**nosC (Putative cytochrome c-type protein) in Cupriavidus necator**

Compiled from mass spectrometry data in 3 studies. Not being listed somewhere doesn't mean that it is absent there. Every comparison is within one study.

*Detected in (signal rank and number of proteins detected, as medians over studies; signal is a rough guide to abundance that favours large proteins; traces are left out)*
  cultured cells	no. 1200 of 2000 (3 studies, 300 to 1800)

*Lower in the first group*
  Cupriavidus necator H16 cells from substrate-limited chemostats | dilution rate 0.25 per h vs 0.05 per h, both fructose-limited | 9.5-fold (n=4)
  Cupriavidus necator H16 strain 2071 autotrophic cultures | 5% CO2 vs 0.05% CO2 | 2.4-fold (n=3)